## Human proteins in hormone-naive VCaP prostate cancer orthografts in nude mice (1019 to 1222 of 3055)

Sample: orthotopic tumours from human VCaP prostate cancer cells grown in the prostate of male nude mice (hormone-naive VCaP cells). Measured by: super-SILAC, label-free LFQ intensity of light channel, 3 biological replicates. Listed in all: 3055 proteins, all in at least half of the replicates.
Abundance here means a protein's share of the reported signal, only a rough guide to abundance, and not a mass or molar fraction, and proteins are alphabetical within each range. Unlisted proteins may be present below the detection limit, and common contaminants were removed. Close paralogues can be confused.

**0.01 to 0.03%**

- AATF
- ABHD10
- ABHD16A
- ACADS
- ACIN1
- ACTR5
- ADI1
- ADIRF
- ADPRS
- ANKFY1
- ANXA4
- ARID1A
- ATAD2
- ATP1A1
- ATPase
- B4DHM5, Phosphoglycerate kinase
- BAG5
- BAX
- BIRC6
- BPNT2
- C17orf75
- CBR3
- CCT7
- CGN
- CHMP4B
- CIRBP
- CLASP2
- CMSS1
- COBLL1
- COG7
- COLGALT1
- CPSF6
- CRLF3
- CRNKL1
- CSDE1
- CTSA
- CUTA
- DAG1
- DBNL
- DBR1
- DCTN2
- DDX24
- DDX31
- DEK
- DERA
- DERPC
- DHTKD1
- DIMT1
- DIP2B
- DNMT1
- DOCK1
- DYNC1LI2
- EEA1
- EIF2B2
- EIF2B5
- ETHE1
- EXOSC3
- F11R
- FABP5
- FBXO22
- FLOT1
- FN3K
- GALK1
- GALK2
- GCFC2
- GNPDA1
- GOLGA4
- GPS1
- GTF3C2
- HARS1
- HARS2
- HINT3
- HMGCL
- HSDL2
- ILVBL
- JPT2
- KLK3
- KNTC1
- LACTB2
- LAMC1
- LEMD3
- LNPK
- LPCAT3
- LPP
- MAN1B1
- MAP7
- MCAT
- MESD
- MKI67
- MLH1
- MMAA
- MON1B
- MRI1
- MRPL11
- MRPL14
- MRPL18
- MRPL28
- MRPS6
- MYO1D
- NAA15
- NBAS
- NCOA5
- NDUFA7
- NDUFB3
- NDUFB8
- NDUFV2
- NECTIN2
- NELFB
- NIF3L1
- NMT1
- NRDC
- NSUN2
- NUB1
- NUP153
- NUP188
- NUP54
- NUP58
- ORC2
- OSBP
- OVCA2
- OXCT1
- PAFAH1B2
- PDCL3
- PIGS
- PLBD2
- PLOD3
- POFUT1
- POLR1C
- PPM1G
- PPP1R12A
- PRKRA
- PRRC1
- PRRC2A
- PRUNE1
- PSMD12
- PSMG2
- PTK2
- PTPN6
- PUS1
- PVR
- PWP2
- PYCR2
- PYM1
- QNG1
- RAB3GAP1
- RAB9A
- RACGAP1
- RBBP9
- RCN2
- RFC2
- RIF1
- RPAP3
- RPLP2
- RPP30
- RPS6KA1
- RPS6KA4
- RRBP1
- RRM1
- RSF1
- RTCA
- SAAL1
- SAFB2
- SARS2
- SART1
- SCO1
- SEC63
- SGPL1
- SLK
- SPATA20
- SRP68
- SSR4
- STARD10
- STAT6
- STRAP
- STX5
- SUCLG1
- SYAP1
- SYMPK
- TARDBP
- TBC1D15
- TBC1D5
- TBCA
- TFB2M
- THOC5
- TIGAR
- TM9SF3
- TMEM205
- TNKS1BP1
- TPRKB
- TRUB1
- TSR1
- UBE4A
- USP48
- USP5
- UTP14A
- UTP15
- UTP6
- VPS4B
- WDR43
- XPO4
- YWHAH
- ZFR
- ZNF761
- ZYX